# SPAG4 Sperm-associated antigen 4 protein, Homo sapiens [Q9NPE6]

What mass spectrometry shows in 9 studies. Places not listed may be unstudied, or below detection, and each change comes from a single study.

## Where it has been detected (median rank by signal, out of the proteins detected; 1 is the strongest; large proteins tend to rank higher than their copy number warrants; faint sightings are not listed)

sperm [rank 1000 of 4500 (6 studies, 790 to 1400)]
prostate cancer organoids [rank 4100 of 7100 (1 study)]

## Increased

human HMC3 microglial cells; Torin2 (24 h) vs DMSO: 1.9× (n=3)
human NCI-H1944 lung adenocarcinoma cells; IFN-γ (48 h) vs no IFN-γ, both with PTP4A1 siRNA: 1.6× (n=3)